# Ndufaf1 (Complex I intermediate-associated protein 30, mitochondrial) in Rattus norvegicus

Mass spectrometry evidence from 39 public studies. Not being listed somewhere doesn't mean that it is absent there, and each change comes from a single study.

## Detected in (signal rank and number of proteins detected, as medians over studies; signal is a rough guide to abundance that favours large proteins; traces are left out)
R28 cells: rank 820 of 4200 (1 study)
atrial cardiomyocytes: rank 900 of 4400 (1 study)
glomerulus: rank 1300 of 6200 (1 study)
heart left ventricle: rank 1000 of 3300 (4 studies, 820 to 1800)
kidney tubules: rank 1400 of 5900 (1 study)
left ventricle: rank 1400 of 5400 (1 study)
right ventricle: rank 1600 of 5300 (1 study)
heart: rank 1600 of 4400 (7 studies, 830 to 2500)
spinal cord: rank 2100 of 6700 (2 studies, 1600 to 2600)
left atrium: rank 2000 of 5600 (1 study)
right atrium: rank 2000 of 5700 (1 study)
cardiomyocytes: rank 1900 of 4700 (2 studies, 1600 to 2100)
kidney: rank 2600 of 7600 (2 studies, 1800 to 3300)
neurointermediate lobe of pituitary: rank 2600 of 7400 (2 studies, 2300 to 2900)
liver: rank 2400 of 5900 (2 studies, 2200 to 2600)
hippocampus: rank 2900 of 6800 (4 studies, 1900 to 3400)
submandibular gland: rank 2600 of 4700 (1 study)
primitive heart tube: rank 3200 of 7100 (1 study)
brain: rank 3100 of 6100 (2 studies, 2700 to 3400)
trigeminal ganglion: rank 2900 of 4800 (1 study)
medial prefrontal cortex: rank 2800 of 4500 (1 study)
INS-1E cells: rank 4300 of 10000 (1 study)
bone marrow mesenchymal stromal cells: rank 3600 of 7300 (1 study)
frontal cortex: rank 3300 of 5800 (2 studies, 2700 to 3800)
heart primordium: rank 3900 of 7200 (1 study)
cultured neuronal cells: rank 4100 of 6300 (1 study)
NR8383 cells: rank 4200 of 6000 (1 study)

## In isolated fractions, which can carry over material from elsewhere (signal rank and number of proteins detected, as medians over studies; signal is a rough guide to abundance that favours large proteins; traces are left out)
right ventricle, mitochondria: rank 680 of 2500 (1 study)
L6 myoblasts, membranes: rank 1100 of 6200 (1 study)
INS-1E cells, nucleus: rank 2000 of 9300 (1 study)

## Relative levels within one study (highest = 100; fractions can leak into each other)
left ventricle 100, right ventricle 72, left atrium 49, right atrium 49
fractions of INS-1E cells: nucleus 100, membranes 56, whole 27

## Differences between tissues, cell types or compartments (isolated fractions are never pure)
nucleus vs total lysate, in Rattus norvegicus INS-1E cells: 3.5x higher (n=3)
left atrium vs left ventricle, in heart tissue of rats: 2x lower (n=3)